# Saccharomyces cerevisiae GAB1 (GPI transamidase component GAB1)

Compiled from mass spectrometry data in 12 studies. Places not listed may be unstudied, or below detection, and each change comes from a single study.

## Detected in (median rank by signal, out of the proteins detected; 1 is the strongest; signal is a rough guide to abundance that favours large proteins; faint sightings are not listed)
• cultured cells  rank 2500 of 4200 (9 studies, middle half 1900 to 2700)

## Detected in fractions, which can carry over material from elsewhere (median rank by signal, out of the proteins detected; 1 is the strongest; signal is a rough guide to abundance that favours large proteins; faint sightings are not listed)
• cultured cells, mitochondria  rank 830 of 2800 (1 study)

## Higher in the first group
• tunicamycin (4 h) vs untreated [wild-type Saccharomyces cerevisiae cells grown in SCD medium]: 1.7× (n=4)
• ethanol vs glucose as carbon source, wild type [Saccharomyces cerevisiae cells]: 1.6× (n=4)

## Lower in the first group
• nitrogen limitation (C/N 50) vs carbon limitation [Saccharomyces cerevisiae chemostat cultures at dilution rate 0.2 per hour]: 1.4× (n=2)
• desiccated and rehydrated soluble fraction vs total lysate [clarified lysate of Saccharomyces cerevisiae BY4742 cells from log-phase culture]: quantified only in total lysate (n=3)